**LOC100191977 Argininosuccinate lyase in Zea mays [B4FAV4]**

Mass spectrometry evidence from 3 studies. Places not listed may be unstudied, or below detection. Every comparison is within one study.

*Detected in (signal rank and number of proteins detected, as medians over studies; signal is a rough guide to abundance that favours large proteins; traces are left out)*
  root: #750 of 5200 (1 study)

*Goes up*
  water stress vs well-watered [leaves of drought-sensitive popcorn inbred line L61 (Zea mays var. everta)]: 1.7x (n=3)
  PEG osmotic stress vs control in sensitive line [leaves of popcorn maize seedlings of the osmotic-sensitive inbred line 1877-3]: 1.6x (n=3)